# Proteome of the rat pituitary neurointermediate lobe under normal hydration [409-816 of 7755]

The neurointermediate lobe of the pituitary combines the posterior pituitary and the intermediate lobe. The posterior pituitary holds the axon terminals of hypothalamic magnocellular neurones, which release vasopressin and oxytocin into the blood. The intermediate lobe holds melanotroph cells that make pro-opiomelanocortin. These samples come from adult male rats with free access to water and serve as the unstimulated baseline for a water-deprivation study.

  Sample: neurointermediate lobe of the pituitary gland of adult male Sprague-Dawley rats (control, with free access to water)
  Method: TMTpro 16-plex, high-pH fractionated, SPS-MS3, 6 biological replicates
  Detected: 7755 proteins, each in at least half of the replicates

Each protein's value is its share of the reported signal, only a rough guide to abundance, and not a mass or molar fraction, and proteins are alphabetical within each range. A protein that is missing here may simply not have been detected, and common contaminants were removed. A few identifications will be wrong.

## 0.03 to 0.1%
  Aak1
  Abat
  Abce1
  Acad9
  Acadvl
  Acin1
  Acot9
  Acox1
  Acsbg1
  Acsl1
  Actc1
  Acy1a
  Add3
  Adh5
  Afdn
  Afg3l2
  Afm
  Agl
  Ago2
  Agrn
  Ahcyl2
  Ak1
  Aldh5a1
  Aldh7a1
  Amph
  Ank3
  Ankfy1
  Anxa3
  Ap1b1
  Ap1g1
  Ap3b1
  Apoa4
  Arhgap1
  Arhgdia
  Arl8a
  Arpc2
  Asah1
  Ascc3
  Atp1b3
  Atp5pd
  Atp6v0d1
  Atp6v1c1
  Atp6v1h
  Atp9a
  Bcap31
  C5
  C9
  Cadps2
  Cald1
  Camk2b
  Capn2
  Cars
  Cartpt
  Cast
  Cbr1
  Cc2d1b
  Cdc37
  Cdc42
  Cdc42bpb
  Ces1d
  Cetn2
  Ckmt1b
  Clasp2
  Cluh
  Cmpk1
  Cnp
  Cops2
  Cops4
  Cpd
  Cpt1a
  Cs
  Csde1
  Cttn
  Cul1
  Cul2
  Cul3
  Cul4b
  Cycs
  Dcn
  Dctn2
  Ddah1
  Ddx5
  Diaph1
  Dlat
  Dld
  Dlg1
  Dnaja2
  Dnajc13
  Dnm2
  Dnm3
  Dock1
  Dpp3
  Dpysl3
  Dpysl4
  Dpysl5
  Dync1li2
  Dysf
  Eef1a2
  Eef1d
  Eftud2
  Eif2s2
  Eif3b
  Eif3c
  Eif4a1
  Eif4g3
  Eif5
  Ephx1
  Erap1
  Erc1
  Esyt1
  Etfa
  Exoc4
  Ezr
  Fam120a
  Farsb
  Fermt2
  Fga
  Fh
  Fkbp4
  Fkbp5
  Flii
  Flot2
  Fn1
  G6pdx
  Gaa
  Gap43
  Gars1
  Gart
  Gbf1
  Gc
  Glod4
  Gmps
  Gnao1
  Gnb1
  Got1
  Gprasp1
  Grik3
  Gstm5
  Gstp1
  Gtf2i
  H1-0
  H2afy2
  Hadhb
  Hars
  Hbb-b1
  hdac6
  Hdgf
  Hectd1
  Hectd4
  Hip1r
  Hmgb1
  Hnrnpc
  Hsd17b4
  Hspa13
  Hspa2
  Hspe1
  Iars
  Ide
  Idh3a
  Idh3B
  Igf2r
  IgG-2a
  Ilf3
  Impact
  Ina
  Inpp4a
  Ipo7
  Itgb1
  Itih4
  Khsrp
  Kif13b
  Kif1a
  Kif21a
  Kif5c
  L1cam
  Lama4
  Lamb1
  Lap3
  Lars
  Lman1
  Lmnb2
  LOC100361311
  LOC100909460
  LOC100910506
  LOC497718
  LOC684558
  LOC685179
  M0RBX6 (Histone H3)
  Madd
  Map2k1
  Map7d2
  Mars
  Matr3
  Mecp2
  Mgea5
  Mia2
  Mprip
  Mthfd1l
  Mug1
  Mybbp1a
  Myo18a
  Myo1c
  Naa15
  Nans
  Napb
  Napg
  Nars
  Ndufa10
  Ndufs2
  Nefm
  Nfasc
  Nono
  Npm1
  Nrd1
  Nsfl1c
  Nup205
  Ogt
  Ola1
  Osbp
  Pacs1
  Pacsin1
  Pafah1b1
  Paics
  Pak1
  Parp14
  Pcca
  Pck2
  Pcmt1
  Pcsk5
  Pde2a
  Pdhb
  Pdia6
  Phgdh
  Pi4ka
  Plaa
  Plcb1
  Plcl1
  Pls3
  Polr2a
  Por
  Ppa1
  Ppfia3
  Ppp1r12a
  Ppp5c
  Prep
  Prepl
  Prkaca
  Prkar2a
  Psat1
  Psma1
  Psmc1
  Psmc4
  Psmc5
  Psmd11
  Psmd12
  Ptpn11
  Ptpn23
  Ptprd
  Ptprs
  Qars1
  Rab1b-ps1
  Rab3c
  Rabep1
  Rap1a
  Rap1gds1
  Rdx
  RGD1304704
  RGD1307235
  RGD1309922
  RGD1311744
  Rnmt
  Rpl24
  Rpl5
  Rpl6
  Rpl7
  Rplp0
  Rps3
  Rps3a
  Rtcb
  Safb
  Scfd1
  Sec23a
  Sec24c
  Selenbp1
  Sept5
  Serpina3l
  Serpinc1
  Sf3a3
  Sf3b2
  Sfpq
  Sgsm1
  Shtn1
  Skiv2l
  Slc25a12
  Snap91
  Snx6
  Spag9
  Ssb
  St13
  Stat1
  Stat3
  Stat5b
  Stmn1
  Stx1b
  Suclg1
  Suclg2
  Supt16h
  Sv2a
  Swap70
  Syncrip
  Tagln3
  Tars
  Tcof1
  Tdrd7
  Tgfbi
  Tgm2
  Thop1
  Thrap3
  Tjp1
  Tkfc
  Tll1
  Tnc
  Tnpo1
  Tomm70
  Tpm3
  Tpp2
  Trap1
  Trappc8
  Trio
  Trip12
  Tubb2a
  Tufm
  Txn
  Txnrd1
  Uba2
  Ubr1
  Ubtf
  Ufl1
  Ugp2
  Unc45a
  Usp47
  Usp7
  Vcpip1
  Vgf
  Vps33b
  Vps4a
  Wars1
  Washc2
  Wdfy3
  Wdr11
  Xpnpep1
  Ywhaq
  Zzef1

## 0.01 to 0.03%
  Acaa2
  Acsl6
  Apoh
  Arhgap35
  Arpc1a
  Arvcf
  Atp5me
  Atp6ap2
  Cacna2d2
  Cat
  Ccdc80
  Csrp1
  Ddx3
  Dmxl1
  Dnajc6
  Ehd4
  Etl4
  Fat3
  Ganab
  Gcc2
  Hap1
  Hmgn5
  Hnrnpul1
  Ilk
  Iqgap2
  Lasp1
  Mark3
  Me3
  Nampt
  Ndufs3
  Nek9
  Pcsk1n
  Pcsk2
  Pdlim5
  Pdxdc1
  Phb1
  Prdx2
  Prdx5
  Psmc6
  Psme2
  Puf60
  Pygm
  Rack1
  Ran
  Rnf213
  Rpl3
  Ruvbl2
  Samd9l
  Septin9
  Slc27a1
  Sorbs1
  Svil
  Syp
  Usp14
  Wnk2